**Ground-like domain-containing protein (grd-5) in Caenorhabditis elegans**

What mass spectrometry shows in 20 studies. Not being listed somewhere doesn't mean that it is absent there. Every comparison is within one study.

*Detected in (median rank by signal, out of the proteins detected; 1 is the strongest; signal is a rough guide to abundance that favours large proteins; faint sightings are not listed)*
- whole body	rank 860 of 5100 (5 studies, 310 to 2400)
- whole organism	rank 900 of 4100 (4 studies, 660 to 1200)
- gonad	rank 760 of 2700 (1 study)
- dauer larva	rank 940 of 3100 (1 study)
- whole animal	rank 1200 of 4700 (4 studies, 930 to 3200)
- intestine	rank 1500 of 2100 (1 study)
- young adult	rank 3400 of 5200 (2 studies, 3300 to 3500)

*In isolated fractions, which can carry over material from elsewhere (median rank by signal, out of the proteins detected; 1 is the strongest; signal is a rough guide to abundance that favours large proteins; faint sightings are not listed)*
- whole animal, insoluble fraction	rank 730 of 3900 (1 study)
- whole animal, polysomes	rank 780 of 2900 (1 study)

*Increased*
- adult day 10 vs adult day 1 — single whole adult Caenorhabditis elegans worms — 3.1x (n=10)
- adult day 5 vs adult day 1 — single whole adult Caenorhabditis elegans worms — 3.7x (n=11)
- mobility class C vs mobility class A — single whole aged Caenorhabditis elegans worms — quantified only in Class C (n=10)
- UV-B (60 mJ/cm2, 6 h) vs mock treatment — whole L1 larvae of Caenorhabditis elegans (wild type N2) — 1.7x (n=5)
- UV-B (60 mJ/cm2, 6 h) vs mock treatment — whole L1 larvae of Caenorhabditis elegans lin-52(n771) mutants — 1.5x (n=5)
- daf-2(e1370) vs wild type, both at day 15 of adulthood — whole adult C. elegans worms — 1.7x (n=4)

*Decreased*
- day 6 vs day 0, wild type — insoluble protein aggregates from Caenorhabditis elegans — 1.6x (n=3)
- ufd-3 mutant vs wild type — whole Caenorhabditis elegans worms — 2.1x (n=3)

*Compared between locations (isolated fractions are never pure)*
- gonad vs intestine, single-worm tissue — Caenorhabditis elegans — 5.9x lower (n=6)
- gonad vs intestine — Caenorhabditis elegans — 20x higher (n=3)